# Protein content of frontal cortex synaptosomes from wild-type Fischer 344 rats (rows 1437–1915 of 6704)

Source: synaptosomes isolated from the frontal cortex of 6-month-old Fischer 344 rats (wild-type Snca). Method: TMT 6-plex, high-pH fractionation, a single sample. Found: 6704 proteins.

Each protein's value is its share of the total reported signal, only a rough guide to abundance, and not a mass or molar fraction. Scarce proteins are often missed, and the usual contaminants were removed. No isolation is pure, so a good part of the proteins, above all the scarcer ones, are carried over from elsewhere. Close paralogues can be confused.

calcium/calmodulin-dependent protein kinase (Camk1d): 180 ppm; AP-1 complex subunit mu-1 (Ap1m1): 180 ppm; Coiled-coil domain-containing protein 127 (Ccdc127): 180 ppm; Ras-related protein Rab-21 (Rab21): 180 ppm; DCC-interacting protein 13-beta (Appl2): 180 ppm; CTP synthase 2 (Ctps2): 180 ppm; V-type proton ATPase subunit G (Atp6v1g2): 180 ppm; Serine/threonine-protein kinase 24 (Stk24): 180 ppm; Heat shock 70 kDa protein 13 (Hspa13): 180 ppm; Fermitin family homolog 2 (Drosophila) (Fermt2): 180 ppm; Calmin (Clmn): 180 ppm; Mitochondrial glutamate carrier 2 (Slc25a18): 180 ppm; MAP7 domain containing 1 (Map7d1): 180 ppm; Rho GTPase-activating protein 44 (Arhgap44): 180 ppm; Tyrosine-protein kinase receptor (Kit): 180 ppm; Heterogeneous nuclear ribonucleoproteins A2/B1 (Hnrnpa2b1): 180 ppm; Glypican-1 (Gpc1): 180 ppm; Dynactin 3-like 1 (Dctn3): 180 ppm; C2 domain-containing protein 5 (C2cd5): 180 ppm; Alkyldihydroxyacetonephosphate synthase, peroxisomal (Agps): 180 ppm; Calponin-3 (Cnn3): 180 ppm; Dolichyl-diphosphooligosaccharide--protein glycosyltransferase 48 kDa subunit (Ddost): 180 ppm; Methionine adenosyltransferase 2 subunit beta (Mat2b): 170 ppm; BTB/POZ domain-containing protein 8 (Btbd8): 170 ppm; MICOS complex subunit Mic25 (Chchd6): 170 ppm; Vacuolar protein sorting-associated protein 45 (Vps45): 170 ppm; MAM domain-containing glycosylphosphatidylinositol anchor protein 2 (Mdga2): 170 ppm; Vacuolar protein sorting-associated protein 4A (Vps4a): 170 ppm; Sodium-dependent neutral amino acid transporter SLC6A17 (Slc6a17): 170 ppm; Vacuolar protein sorting-associated protein 29 (Vps29): 170 ppm.
Carboxypeptidase D (Cpd): 170 ppm; Vacuolar protein sorting-associated protein 53 homolog (Vps53): 170 ppm; Valine--tRNA ligase, mitochondrial (Vars2): 170 ppm; Hydroxyacylglutathione hydrolase, mitochondrial (Hagh): 170 ppm; Teneurin-3 (Tenm3): 170 ppm; Programmed cell death protein 5 (Pdcd5): 170 ppm; Translationally-controlled tumor protein (Tpt1): 170 ppm; Heme-binding protein 1 (Hebp1): 170 ppm; Pcyox1l protein (Pcyox1l): 170 ppm; CUB and Sushi multiple domains 2 (Csmd2): 170 ppm; Carbonyl reductase [NADPH] 3 (Cbr3): 170 ppm; Blvrb: 170 ppm; Syntaxin binding protein 5L (Stxbp5l): 170 ppm; Beta-hexosaminidase subunit alpha (Hexa): 170 ppm; ATP-binding cassette sub-family B member 10, mitochondrial (Abcb10): 170 ppm; Membrane-associated progesterone receptor component 2 (Pgrmc2): 170 ppm; Histone H1.4 (H1-4): 170 ppm; Dihydroxyacetone phosphate acyltransferase (Gnpat): 170 ppm; Phosphatidylinositol-specific phospholipase C, X domain containing 3 (Plcxd3): 170 ppm; AP-3 complex subunit mu-2 (Ap3m2): 170 ppm; Dolichyl-diphosphooligosaccharide--protein glycosyltransferase subunit 2 (Rpn2): 170 ppm; Nuclear migration protein nudC (Nudc): 170 ppm; Mitochondrial adenyl nucleotide antiporter SLC25A24 (Slc25a24): 170 ppm; Propionate--CoA ligase (Acss2): 170 ppm; Mesencephalic astrocyte-derived neurotrophic factor (Manf): 170 ppm; Slit homolog 1 protein (Slit1): 170 ppm; Ferritin heavy chain (Fth1): 170 ppm; Clusterin (Clu): 170 ppm; Galectin (Lgalsl): 170 ppm; Glia-derived nexin (Serpine2): 170 ppm.
Protein enabled homolog (Enah): 170 ppm; Bleomycin hydrolase (Blmh): 170 ppm; Transmembrane protein 132A (Tmem132a): 170 ppm; Vacuolar protein sorting-associated protein 33A (Vps33a): 170 ppm; NADH dehydrogenase [ubiquinone] 1 alpha subcomplex subunit 6 (Ndufa6): 170 ppm; Pyridoxal kinase (Pdxk): 170 ppm; LOC367586 protein (LOC367586): 170 ppm; Purine nucleoside phosphorylase (Pnp): 170 ppm; hyaluronoglucosaminidase (Cemip2): 170 ppm; Choline transporter-like protein 2 (Slc44a2): 170 ppm; 2-iminobutanoate/2-iminopropanoate deaminase (Rida): 170 ppm; Serine/threonine-protein kinase SIK3 (Sik3): 170 ppm; Metastasis-associated protein MTA1 (Mta1): 170 ppm; Nectin-1 (Nectin1): 170 ppm; Cytoplasmic protein (Nck2): 170 ppm; Noelin-3 (Olfm3): 170 ppm; Sorting nexin 4 (Snx4): 170 ppm; CCA tRNA nucleotidyltransferase 1, mitochondrial (Trnt1): 170 ppm; Coactosin-like protein (Cotl1): 170 ppm; Immunoglobulin-like domain containing receptor 2 (Ildr2): 170 ppm; Cystatin-C (Cst3): 170 ppm; LOC102554591: 170 ppm; Sodium channel protein type 1 subunit alpha (Scn1a): 170 ppm; Mitochondrial pyruvate carrier 1 (Mpc1): 170 ppm; Centrosomal protein of 170 kDa (Cep170): 170 ppm; Engulfment and cell motility 1 (Elmo1): 170 ppm; CCR4-NOT transcription complex, subunit 1 (Cnot1): 170 ppm; NOVA alternative splicing regulator 2 (Nova2): 170 ppm; Acylphosphatase (Acyp1): 170 ppm; Kinesin-1 heavy chain (Kif5b): 170 ppm.
Trafficking protein particle complex subunit 8 (Trappc8): 170 ppm; Histidine--tRNA ligase, cytoplasmic (Hars1): 170 ppm; Protein EFR3 homolog A (Efr3a): 170 ppm; MMS19 nucleotide excision repair protein (Mms19): 170 ppm; IQ motif and Sec7 domain ArfGEF 2 (Iqsec2): 170 ppm; Ras-related protein Rab-4B (Rab4b): 170 ppm; Protein diaphanous homolog 1 (Diaph1): 170 ppm; DnaJ (Hsp40) homolog, subfamily A, member 4 (Dnaja4): 170 ppm; RAP1 GTPase activating protein 2 (Rap1gap2): 170 ppm; Vesicle trafficking 1 (Vta1): 170 ppm; AMP deaminase 3 (Ampd3): 170 ppm; Eukaryotic translation initiation factor 3 subunit B (Eif3b): 170 ppm; Calcium-transporting ATPase type 2C member 1 (Atp2c1): 170 ppm; Calmodulin-regulated spectrin-associated protein 1 (Camsap1): 170 ppm; Chitinase domain-containing protein 1 (Chid1): 170 ppm; Neuronal pentraxin receptor (Nptxr): 170 ppm; non-specific serine/threonine protein kinase (Tnik): 170 ppm; GTPase KRas (Kras): 170 ppm; FAS-associated factor 2 (Faf2): 170 ppm; Astrocytic phosphoprotein PEA-15 (Pea15): 170 ppm; Proteasome subunit alpha type-3 (Psma3): 160 ppm; Polypeptide N-acetylgalactosaminyltransferase (Galnt2): 160 ppm; Thioredoxin-related transmembrane protein 4 (Tmx4): 160 ppm; Bifunctional phosphoribosylaminoimidazole carboxylase/phosphoribosylaminoimidazole succinocarboxamide synthetase (Paics): 160 ppm; Phosphoinositide phospholipase C (Plch2): 160 ppm; Carnitine O-palmitoyltransferase 2, mitochondrial (Cpt2): 160 ppm; Cation-independent mannose-6-phosphate receptor (Igf2r): 160 ppm; Cullin-4B (Cul4b): 160 ppm; Dolichyl-diphosphooligosaccharide--protein glycosyltransferase subunit STT3A (Stt3a): 160 ppm; Serpin H1 (Serpinh1): 160 ppm.
Adenylosuccinate lyase (Adsl): 160 ppm; Small ribosomal subunit protein mS39 (Ptcd3): 160 ppm; Vesicle-trafficking protein SEC22b (Sec22b): 160 ppm; Neuritin (Nrn1): 160 ppm; F-box/LRR-repeat protein 16 (Fbxl16): 160 ppm; Oxysterol-binding protein (Osbpl6): 160 ppm; Tuberin (Tsc2): 160 ppm; Voltage-dependent L-type calcium channel subunit beta-4 (Cacnb4): 160 ppm; von Willebrand factor A domain-containing protein 8 (Vwa8): 160 ppm; Semaphorin 4D (Sema4d): 160 ppm; Lysophosphatidylcholine acyltransferase 4 (Lpcat4): 160 ppm; Ubiquitin conjugation factor E4 A (Ube4a): 160 ppm; Oxidoreductase NAD-binding domain-containing protein 1 (Oxnad1): 160 ppm; Elongation factor 1-delta (Eef1d): 160 ppm; Tetratricopeptide repeat protein 7B (Ttc7b): 160 ppm; Sorting nexin-1 (Snx1): 160 ppm; Phospholipid-transporting ATPase (Atp8a2): 160 ppm; Transmembrane 9 superfamily member (Tm9sf3): 160 ppm; Leucine-rich repeat-containing protein 4B (Lrrc4b): 160 ppm; Map6d1: 160 ppm; Actin, alpha cardiac muscle 1 (Actc1/Actg2/Acta1/…): 160 ppm; leucine--tRNA ligase (Lars2): 160 ppm; Inositol monophosphatase 1 (Impa1): 160 ppm; Cortactin-binding protein 2 (Cttnbp2): 160 ppm; CDC42 effector protein 4 (Cdc42ep4): 160 ppm; U5 small nuclear ribonucleoprotein 200 kDa helicase (Snrnp200): 160 ppm; Regulator of G-protein signaling 14 (Rgs14): 160 ppm; Thiol methyltransferase 1A (Tmt1a): 160 ppm; NSFL1 cofactor p47 (Nsfl1c): 160 ppm; Glycerophosphodiester phosphodiesterase 1 (Gde1): 160 ppm.
Aminoacyl tRNA synthetase complex-interacting multifunctional protein 1 (Aimp1): 160 ppm; Cytochrome b-c1 complex subunit 8 (Uqcrq): 160 ppm; Rab11 family-interacting protein 5 (Rab11fip5): 160 ppm; Engulfment and cell motility 2 (Elmo2): 160 ppm; Growth factor receptor-bound protein 2 (Grb2): 160 ppm; Striatin (Strn): 160 ppm; Threonine synthase-like 1 (Thnsl1): 160 ppm; Centrin 2 (Cetn2): 160 ppm; Neogenin (Neo1): 160 ppm; Acid ceramidase (Asah1): 160 ppm; Large ribosomal subunit protein uL11m (Mrpl11): 160 ppm; ADP-ribosylation factor GTPase-activating protein 2 (Arfgap2): 160 ppm; Beta-adrenergic receptor kinase 1 (Grk2): 160 ppm; Small ribosomal subunit protein eS12 (Rps12): 160 ppm; Transmembrane protein 94 (Tmem94): 160 ppm; Hydroxymethylglutaryl-CoA synthase, cytoplasmic (Hmgcs1): 160 ppm; Thioredoxin domain-containing protein 5 (Txndc5): 160 ppm; Eukaryotic translation initiation factor 2 subunit 1 (Eif2s1): 160 ppm; Regulatory associated protein of MTOR, complex 1 (Rptor): 160 ppm; Protein FAM81A (Fam81a): 160 ppm; Lysophosphatidylserine lipase ABHD12 (Abhd12): 160 ppm; Splicing factor proline/glutamine rich (Polypyrimidine tract binding protein associated) (Sfpq): 160 ppm; Actin nucleation-promoting factor WASL (Wasl): 160 ppm; Nucleobindin-1 (Nucb1): 160 ppm; Leucine zipper transcription factor-like protein 1 (Lztfl1): 160 ppm; IQ motif containing GTPase activating protein 2 (Iqgap2): 160 ppm; Heat shock-related 70 kDa protein 2 (Hspa2): 160 ppm; Interactor protein for cytohesin exchange factors 1 (Ipcef1): 160 ppm; Eukaryotic translation initiation factor 4H (Eif4h): 160 ppm; Beta-arrestin-1 (Arrb1): 160 ppm.
SEC14 domain and spectrin repeat-containing protein 1 (Sestd1): 160 ppm; Endophilin-A2 (Sh3gl1): 160 ppm; Large ribosomal subunit protein uL18 (Rpl5): 160 ppm; Dystrobrevin (Dtna): 160 ppm; Eukaryotic translation initiation factor 2 subunit 3, Y-linked (Eif2s3y): 160 ppm; Poly(rC) binding protein 2 (Pcbp2): 160 ppm; Platelet-derived growth factor receptor beta (Pdgfrb): 160 ppm; Vesicular inhibitory amino acid transporter (Slc32a1): 160 ppm; MAP7 domain-containing protein 2 (Map7d2): 160 ppm; 1-phosphatidylinositol 4,5-bisphosphate phosphodiesterase delta-1 (Plcd1): 160 ppm; Small ribosomal subunit protein uS7 (Rps5): 160 ppm; Palmitoyl thioesterase CPT1C (Cpt1c): 160 ppm; Noelin (Olfm1): 160 ppm; Serine/threonine-protein kinase LMTK2 (Lmtk2): 160 ppm; Oxysterol-binding protein (Osbp): 160 ppm; Eukaryotic translation initiation factor 3 subunit L (Eif3l): 160 ppm; DOMON domain-containing protein FRRS1L (Frrs1l): 160 ppm; Outer kinetochore KNL1 complex subunit ZWINT (Zwint): 160 ppm; NAD(P)H-hydrate epimerase (Naxe): 160 ppm; Parvalbumin alpha (Pvalb): 160 ppm; Adenylate kinase 4, mitochondrial (Ak4): 160 ppm; Tripartite motif-containing protein 3 (Trim3): 160 ppm; KIAA1549 homolog (Kiaa1549): 160 ppm; Pyridine nucleotide-disulfide oxidoreductase domain-containing protein 2 (Pyroxd2): 160 ppm; Phosphatidylinositol glycan anchor biosynthesis, class T (Pigt): 160 ppm; Glutathione S-transferase kappa 1 (Gstk1): 160 ppm; Nuclease EXOG, mitochondrial (Exog): 160 ppm; PTPRF interacting protein alpha 2 (Ppfia2): 160 ppm; E3 ubiquitin-protein ligase TRIM32 (Trim32): 160 ppm; Alpha-N-acetylgalactosaminidase (Naga): 160 ppm.
Ankyrin repeat and IBR domain-containing protein 1 (Ankib1): 160 ppm; Mitochondrial import receptor subunit TOM34 (Tomm34): 160 ppm; Dual E2 ubiquitin-conjugating enzyme/E3 ubiquitin-protein ligase BIRC6 (Birc6): 160 ppm; Trafficking protein particle complex subunit 4 (Trappc4): 160 ppm; Outer mitochondrial transmembrane helix translocase (Atad1): 150 ppm; Focal adhesion kinase 1 (Ptk2): 150 ppm; Complex III subunit 9 (Uqcr10): 150 ppm; Protein arginine N-methyltransferase 5 (Prmt5): 150 ppm; DnaJ homolog subfamily C member 3 (Dnajc3): 150 ppm; Guanylate cyclase soluble subunit alpha-2 (Gucy1a2): 150 ppm; Enthoprotin (Clint1): 150 ppm; Calmodulin regulated spectrin-associated protein family, member 3 (Camsap3): 150 ppm; Prelamin-A/C (Lmna): 150 ppm; Prostaglandin reductase 2 (Ptgr2): 150 ppm; Small G protein signaling modulator 1 (Sgsm1): 150 ppm; WD repeat domain 11 (Wdr11): 150 ppm; SOS Ras/Rac guanine nucleotide exchange factor 1 (Sos1): 150 ppm; AFG1-like ATPase (Afg1l): 150 ppm; Ubiquitin-protein ligase E3A (Ube3a): 150 ppm; Small ribosomal subunit protein mS31 (Mrps31): 150 ppm; UV radiation resistance associated (Uvrag): 150 ppm; TNF receptor-associated factor (Traf3): 150 ppm; Sorting nexin-30 (Snx30): 150 ppm; Large proline-rich protein BAG6 (Bag6): 150 ppm; Pyridoxal phosphate homeostasis protein (Plpbp): 150 ppm; 26S proteasome non-ATPase regulatory subunit 4 (Psmd4): 150 ppm; Vacuolar protein sorting-associated protein 52 homolog (Vps52): 150 ppm; ATP synthase subunit s, mitochondrial (Dmac2l): 150 ppm; (3R)-3-hydroxyacyl-CoA dehydrogenase (Hsd17b8): 150 ppm; Regulator of G-protein signaling 6 (Rgs6): 150 ppm.
ER membrane protein complex subunit 2 (Emc2): 150 ppm; Coronin (Coro2a): 150 ppm; Fibronectin type III and SPRY domain containing 1-like (Fsd1l): 150 ppm; Malectin (Mlec): 150 ppm; WD repeat-containing protein 48 (Wdr48): 150 ppm; Hemoglobin subunit beta-2 (P11517): 150 ppm; Crk-like protein (Crkl): 150 ppm; 2-oxoisovalerate dehydrogenase subunit beta, mitochondrial (Bckdhb): 150 ppm; TIP41-like protein (Tiprl): 150 ppm; ATP-dependent RNA helicase DDX42 (Ddx42): 150 ppm; Malonyl-CoA decarboxylase, mitochondrial (Mlycd): 150 ppm; Small ribosomal subunit protein uS13 (Rps18): 150 ppm; Toll-interacting protein (Tollip): 150 ppm; Disabled homolog 2-interacting protein (Dab2ip): 150 ppm; MICOS complex subunit (Apool): 150 ppm; Phosphoinositide phospholipase C (Plcl2): 150 ppm; ADP-ribosylation factor 6 (Arf6): 150 ppm; Atlastin GTPase 2 (Atl2): 150 ppm; Signal recognition particle receptor subunit alpha (Srpra): 150 ppm; Large ribosomal subunit protein uL22 (Rpl17): 150 ppm; Protein phosphatase 1F (Ppm1f): 150 ppm; NADP-retinol dehydrogenase (Rdh11): 150 ppm; Trafficking protein particle complex subunit 6B (Trappc6b): 150 ppm; Secretory carrier-associated membrane protein 1 (Scamp1): 150 ppm; Acylphosphatase-2 (Acyp2): 150 ppm; Leucine rich repeat containing 40 (Lrrc40): 150 ppm; Atp8b2 protein (Ubap2l): 150 ppm; S100a13: 150 ppm; Proteasome 26S subunit, non-ATPase 7 (Psmd7): 150 ppm; Choline transporter-like protein 1 (Slc44a1): 150 ppm.
Tyrosine-protein phosphatase non-receptor type 23 (Ptpn23): 150 ppm; Exocyst complex component 6 (Exoc6): 150 ppm; Mammalian ependymin-related protein 1 (Epdr1): 150 ppm; Exocyst complex component 3 (Exoc3): 150 ppm; Lanosterol 14-alpha demethylase (Cyp51a1): 150 ppm; Amyloid-beta precursor protein (App): 150 ppm; Ceruloplasmin (Cp): 150 ppm; Leucine zipper putative tumor suppressor 1 (Lzts1): 150 ppm; A-kinase anchoring protein 11 (Akap11): 150 ppm; RGD1563224 protein (Tmem65): 150 ppm; GDP-mannose 4,6 dehydratase (Gmds): 150 ppm; Mitogen-activated protein kinase kinase kinase kinase 3 (Map4k3): 150 ppm; Cofilin 2 (Cfl2): 150 ppm; Small ribosomal subunit protein uS17 (Rps11): 150 ppm; Tubulin-specific chaperone D (Tbcd): 150 ppm; Lysophospholipase D GDPD1 (Gdpd1): 150 ppm; Ethylmalonyl-CoA decarboxylase (Echdc1): 150 ppm; Guanine nucleotide-binding protein-like 1 (Gnl1): 150 ppm; Heterogeneous nuclear ribonucleoprotein L-like (Hnrnpll): 150 ppm; Rabankyrin-5 (Ankfy1): 150 ppm; Phosphatidylinositol 3-kinase catalytic subunit type 3 (Pik3c3): 150 ppm; Large ribosomal subunit protein uL1m (Mrpl1): 150 ppm; Dual specificity calcium/calmodulin-dependent 3',5'-cyclic nucleotide phosphodiesterase 1B (Pde1b): 150 ppm; Trafficking protein particle complex subunit 10 (Trappc10): 150 ppm; ubiquitinyl hydrolase 1 (Usp31): 150 ppm; A0A0G2JUZ5: 150 ppm; IST1 homolog (Ist1): 150 ppm; ELAV-like protein 2 (Elavl2): 150 ppm; phosphatidylinositol-3,5-bisphosphate 3-phosphatase (Mtmr1): 150 ppm; Membrane-associated progesterone receptor component 1 (Pgrmc1): 150 ppm.
Endoplasmic reticulum aminopeptidase 1 (Erap1): 150 ppm; Protocadherin Fat 3 (Fat3): 150 ppm; SH3 domain-binding glutamic acid-rich-like protein (Sh3bgrl2): 150 ppm; Glucosidase 2 subunit beta (Prkcsh): 150 ppm; Lactoylglutathione lyase (Glo1): 150 ppm; Large ribosomal subunit protein eL13 (Rpl13): 150 ppm; AH receptor-interacting protein (Aip): 150 ppm; E3 ubiquitin-protein ligase NEDD4 (Nedd4): 150 ppm; Four and a half LIM domains protein 1 (Fhl1): 150 ppm; Mitofusin-1 (Mfn1): 150 ppm; EPM2A interacting protein 1 (Epm2aip1): 150 ppm; Transmembrane 9 superfamily member 4 (Tm9sf4): 150 ppm; Coiled-coil domain containing 177 (Ccdc177): 150 ppm; Slc30a9: 150 ppm; COP9 signalosome complex subunit 5 (Cops5): 150 ppm; Dystroglycan 1 (Dag1): 150 ppm; Contactin-6 (Cntn6): 150 ppm; Cell adhesion molecule 4 (Cadm4): 140 ppm; Tropomodulin-1 (Tmod1): 140 ppm; Striatin-3 (Strn3): 140 ppm; NADH dehydrogenase [ubiquinone] 1 beta subcomplex subunit 9 (Ndufb9): 140 ppm; Oxysterol-binding protein (Osbp2): 140 ppm; Hyaluronan and proteoglycan link protein 4 (Hapln4): 140 ppm; Dolichol-phosphate mannosyltransferase subunit 1 (Dpm1): 140 ppm; Protein arginine methyltransferase 8 (Prmt8): 140 ppm; Receptor protein serine/threonine kinase (Bmpr2): 140 ppm; DENN domain-containing protein 5A (Dennd5a): 140 ppm; Kelch repeat and BTB domain containing 11 (Kbtbd11): 140 ppm; Arf-GAP domain and FG repeat-containing protein 1 (Agfg1): 140 ppm; Endoplasmic reticulum junction formation protein lunapark (Lnpk): 140 ppm.
Oligophrenin-1 (Ophn1): 140 ppm; Gamma-aminobutyric acid receptor-associated protein-like 2 (Gabarapl2): 140 ppm; Complement C4 (C4): 140 ppm; Tubulin polymerization-promoting protein family member 3 (Tppp3): 140 ppm; Phosphatidylserine lipase ABHD16A (Abhd16a): 140 ppm; 1-phosphatidylinositol 3-phosphate 5-kinase (Pikfyve): 140 ppm; RNA transcription, translation and transport factor protein (Rtraf): 140 ppm; BMP/retinoic acid-inducible neural-specific protein 1 (Brinp1): 140 ppm; Ubiquitin carboxyl-terminal hydrolase (Usp8): 140 ppm; Dematin actin binding protein (Dmtn): 140 ppm; Aspartate-beta-hydroxylase (Asph): 140 ppm; Transcription elongation regulator 1 (Tcerg1): 140 ppm; Short chain dehydrogenase/reductase family 39U, member 1 (Sdr39u1): 140 ppm; Ankyrin 1 (Ank1): 140 ppm; GRAM domain containing 1B (Gramd1b): 140 ppm; Smap2 protein (Smap2): 140 ppm; Echinoderm microtubule-associated protein-like 2 (Eml2): 140 ppm; Metabolism of cobalamin associated A (Mmaa): 140 ppm; 3',5'-cyclic-AMP phosphodiesterase 4A (Pde4a): 140 ppm; Ubiquitin-like modifier-activating enzyme ATG7 (Atg7): 140 ppm; Glutamate--cysteine ligase catalytic subunit (Gclc): 140 ppm; Dynein axonemal light chain 1 (Dnal1): 140 ppm; Hsp90 co-chaperone Cdc37 (Cdc37): 140 ppm; Fibrinogen alpha chain (Fga): 140 ppm; Stromal interaction molecule 1 (Stim1): 140 ppm; Striatin-interacting protein 1 (Strip1): 140 ppm; Protein SGT1 homolog (Sugt1): 140 ppm; Histone-arginine methyltransferase CARM1 (Carm1): 140 ppm; IQ motif and SEC7 domain-containing protein 3 (Iqsec3): 140 ppm; non-specific serine/threonine protein kinase (Braf): 140 ppm.
Microtubule-associated protein 1S (Map1s): 140 ppm; Acidic leucine-rich nuclear phosphoprotein 32 family member A (Anp32a): 140 ppm; Teneurin-2 (Tenm2): 140 ppm; Coatomer subunit beta (Copb1): 140 ppm; Vacuolar protein sorting-associated protein 18 homolog (Vps18): 140 ppm; Pleiotrophin (Ptn): 140 ppm; Eukaryotic translation initiation factor 5 (Eif5): 140 ppm; PDZ domain-containing protein 8 (Pdzd8): 140 ppm; Large ribosomal subunit protein eL27 (Rpl27): 140 ppm; Spermatogenesis-defective protein 39 homolog (Vipas39): 140 ppm; Heterogeneous nuclear ribonucleoprotein D-like (Hnrnpdl): 140 ppm; Phosphatidylinositol 4-kinase type 2-alpha (Pi4k2a): 140 ppm; Heterogeneous nuclear ribonucleoprotein A3 (Hnrnpa3): 140 ppm; Kinesin-like protein (Kif3a): 140 ppm; Serpinb6: 140 ppm; DNA topoisomerase 2 (Top2b): 140 ppm; Alpha-methylacyl-CoA racemase (Amacr): 140 ppm; Pyruvate dehydrogenase phosphatase regulatory subunit, mitochondrial (Pdpr): 140 ppm; Thrombospondin type-1 domain-containing protein 7A (Thsd7a): 140 ppm; Actin-related protein 10 (Actr10): 140 ppm; Solute carrier family 39 member 10 (Slc39a10): 140 ppm; Transient receptor potential cation channel subfamily V member 2 (Trpv2): 140 ppm; Serine/threonine-protein kinase WNK1 (Wnk1): 140 ppm; Serine--tRNA ligase, mitochondrial (Sars2): 140 ppm; Acyl-CoA-binding domain-containing protein 6 (Acbd6): 140 ppm; Large ribosomal subunit protein uL2 (Rpl8): 140 ppm; Myosin-11 (Myh11): 140 ppm; Ube2l3: 140 ppm; RIMS-binding protein 2 (Rimbp2): 140 ppm; Importin 7 (Ipo7): 140 ppm.
Proteasome subunit alpha type-2 (Psma2): 140 ppm; Myosin regulatory light chain 12B (Myl12b/Rlc-a): 140 ppm; Cysteine and histidine-rich domain-containing protein 1 (Chordc1): 140 ppm; Formin-like 1 (Fmnl1): 140 ppm; EH domain-containing protein 1 (Ehd1): 140 ppm; Ndufb6: 140 ppm; Large ribosomal subunit protein uL13 (Rpl13a): 140 ppm; A-kinase anchor protein 2 (Akap2): 140 ppm; Lysophosphatidylglycerol acyltransferase 1 (Lpgat1): 140 ppm; Asparagine synthetase [glutamine-hydrolyzing] (Asns): 140 ppm; Vesicle transport through interaction with t-SNAREs homolog 1B (Vti1b): 140 ppm; Cpm: 140 ppm; Peroxisomal ATPase PEX1 (Pex1): 140 ppm; Mitogen-activated protein kinase 3 (Mapk3): 140 ppm; Maleylacetoacetate isomerase (Gstz1): 140 ppm; RNA helicase (Ddx19b): 140 ppm; Iron-sulfur cluster assembly enzyme ISCU (Iscu): 140 ppm; COP9 signalosome complex subunit 1 (Gps1): 140 ppm; 4'-phosphopantetheine phosphatase (Pank4): 140 ppm; Malic enzyme (Me2): 140 ppm; Adhesion G-protein coupled receptor G1 (Adgrg1): 140 ppm; Cadherin 10 (Cdh10): 140 ppm; DnaJ (Hsp40) homolog, subfamily B, member 1 (Predicted), isoform CRA_b (Dnajb1): 140 ppm; Chronophin (Pdxp): 140 ppm; Cystathionine beta-synthase (Cbs): 140 ppm; Cytoplasmic dynein 1 intermediate chain 1 (Dync1i1): 140 ppm; ADP-ribosylation factor 1 (Arf1/Arf3): 140 ppm; Protein zer-1 homolog (Zer1): 140 ppm; Ataxin-10 (Atxn10): 140 ppm; Inosine-5'-monophosphate dehydrogenase 2 (Impdh2): 140 ppm.
Argininosuccinate synthase (Ass1): 140 ppm; NFKB inhibitor interacting Ras-like 1 (Nkiras1): 140 ppm; Aspartate--tRNA ligase, mitochondrial (Dars2): 140 ppm; Alpha-galactosidase (Gla): 140 ppm; Aminoacyl tRNA synthase complex-interacting multifunctional protein 2 (Aimp2): 140 ppm; BOS complex subunit NCLN (Ncln): 140 ppm; Peroxisomal trans-2-enoyl-CoA reductase (Pecr): 130 ppm; Acyl-coenzyme A thioesterase MBLAC2 (Mblac2): 130 ppm; General transcription factor II-I (Gtf2i): 130 ppm; Protein FAM3C (Fam3c): 130 ppm; Kynurenine--oxoglutarate transaminase 1 (Kyat1): 130 ppm; Dynamin-2 (Dnm2): 130 ppm; Voltage-dependent P/Q-type calcium channel subunit alpha-1A (Cacna1a): 130 ppm; Protein lin-7 homolog A (Lin7a): 130 ppm; Serine/threonine-protein kinase PAK 5 (Pak5): 130 ppm; 26S proteasome regulatory subunit 6B (Psmc4): 130 ppm; GMP synthase [glutamine-hydrolyzing] (Gmps): 130 ppm; Ectonucleoside triphosphate diphosphohydrolase 6 (Entpd6): 130 ppm; Synaptotagmin-2 (Syt2): 130 ppm; Caprin-1 (Caprin1): 130 ppm; Inpp1: 130 ppm; RB1-inducible coiled-coil protein 1 (Rb1cc1): 130 ppm; Complement component receptor 1-like protein (Cr1l): 130 ppm; Phosphatidate cytidylyltransferase, mitochondrial (Tamm41): 130 ppm; Proteasome subunit alpha type-7 (Psma7): 130 ppm; VPS35 endosomal protein-sorting factor-like (Vps35l): 130 ppm; Protein MIX23 (Mix23): 130 ppm; Serine/threonine-protein phosphatase PP1-beta catalytic subunit (Ppp1cb): 130 ppm; Eukaryotic translation initiation factor 4B (Eif4b): 130 ppm; Fragile X messenger ribonucleoprotein 1 (Fmr1): 130 ppm.
ADAM metallopeptidase domain 11 (Adam11): 130 ppm; Ubiquitin carboxyl-terminal hydrolase 11 (Usp11): 130 ppm; Sco1 protein (Sco1): 130 ppm; Guanylate cyclase soluble subunit alpha-1 (Gucy1a1): 130 ppm; Cyclin-dependent kinase-like 5 (Cdkl5): 130 ppm; Microtubule-associated serine/threonine-protein kinase 1 (Mast1): 130 ppm; Leucine rich repeat containing 47 (Lrrc47): 130 ppm; Transmembrane 9 superfamily member 2 (Tm9sf2): 130 ppm; Voltage-dependent R-type calcium channel subunit alpha-1E (Cacna1e): 130 ppm; WD repeat domain 17 (Wdr17): 130 ppm; Rho GTPase activating protein 25 (Arhgap25): 130 ppm; DOP1 leucine zipper like protein B (Dop1b): 130 ppm; Ras GTPase-activating protein 1 (Rasa1): 130 ppm; Heterogeneous nuclear ribonucleoprotein A0 (Hnrnpa0): 130 ppm; Chondroitin sulfate proteoglycan 5 (Cspg5): 130 ppm; Transgelin-2 (Tagln2): 130 ppm; Tumor protein p63-regulated gene 1-like protein (Tprg1l): 130 ppm; Palm2: 130 ppm; Dnajc19: 130 ppm; Regulator of G-protein signaling 12 (Rgs12): 130 ppm; Small ribosomal subunit protein bS16m (Mrps16): 130 ppm; S-adenosylmethionine synthase isoform type-2 (Mat2a): 130 ppm; Dynein light chain 1, cytoplasmic (Dynll1): 130 ppm; Plasminogen (Plg): 130 ppm; Disco-interacting protein 2 homolog A (Dip2a): 130 ppm; Clustered mitochondria protein homolog (Cluh): 130 ppm; Transmembrane emp24 domain-containing protein 7 (Tmed7): 130 ppm; Aldo-keto reductase family 1, member B7 (Akr1b7): 130 ppm; CD34 antigen isoform 2 (Cd34): 130 ppm.